**CtBP, C-terminal-binding protein in Drosophila melanogaster**

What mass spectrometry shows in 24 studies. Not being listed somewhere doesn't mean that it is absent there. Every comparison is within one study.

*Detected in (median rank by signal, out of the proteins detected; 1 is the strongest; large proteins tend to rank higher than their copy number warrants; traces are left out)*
• preblastoderm embryo extract | #350 of 2500 (1 study)
• S2 cells (Drosophila melanogaster with Cricket paralysis virus) | #380 of 1400 (1 study)
• S2 cells | #410 of 1400 (1 study)
• prepupa | #1000 of 6900 (1 study)
• larva | #910 of 5100 (2 studies, 830 to 990)
• S2R+ cells | #910 of 4200 (1 study)
• midgut | #700 of 2400 (1 study)
• head | #970 of 4600 (4 studies, 340 to 1500)
• embryo | #600 of 1600 (1 study)
• whole body | #1200 of 3100 (3 studies, 1100 to 2200)
• female reproductive tract | #1100 of 1700 (1 study)
• testis | #2100 of 5700 (1 study)

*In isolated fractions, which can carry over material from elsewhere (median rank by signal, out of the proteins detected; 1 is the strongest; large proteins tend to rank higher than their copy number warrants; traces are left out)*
• embryo, nucleus | #130 of 3600 (1 study)
• ovarian somatic cells, chromatin | #140 of 690 (1 study)
• embryo, nuclear matrix | #200 of 1300 (1 study)
• Kc167 cells, nucleus | #490 of 3600 (1 study)
• L2-4 cells, chromatin | #630 of 3400 (1 study)
• L2-4 cells, cytoplasm | #630 of 3300 (1 study)
• L2-4 cells, soluble nuclear extract | #680 of 3800 (1 study)
• L2-4 cells, membranes | #790 of 3900 (1 study)

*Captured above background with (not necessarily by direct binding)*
• FLAG-HA-dSetDB1 pull-down vs control pull-down [anti-FLAG pull-downs from nuclear extracts of Drosophila melanogaster early embryos]: quantified only in dSetDB1 wild-type (n=3)
• catalytic-dead FLAG-HA-dSetDB1 pull-down vs control pull-down [anti-FLAG pull-downs from nuclear extracts of Drosophila melanogaster early embryos]: quantified only in dSetDB1 catalytic dead (n=3)
• cytosolic V5-TurboID vs lacZ without TurboID [NeutrAvidin pull-downs of biotinylated proteins from fat body of Drosophila melanogaster larvae 6 h after wing imaginal disc ablation]: 26x (n=3)
• cytosolic V5-TurboID vs lacZ without TurboID [NeutrAvidin pull-downs of biotinylated proteins from fat body of non-ablated Drosophila melanogaster larvae, sampled at the 0 h time point]: 42x (n=3)
• anti-dCoREST pull-down vs IgG control [anti-dCoREST pull-downs from nuclear extracts of Drosophila melanogaster S2 cells]: 2.4x (n=4)

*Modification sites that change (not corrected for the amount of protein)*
• K469 SUMOylation (diGly remnant on lysine) (O46036): 6xHis-SUMO-TR pull-down vs wild-type control pull-down [ovaries of adult Drosophila melanogaster, Ni-affinity purified and K-GG enriched]: 91x higher (n=3)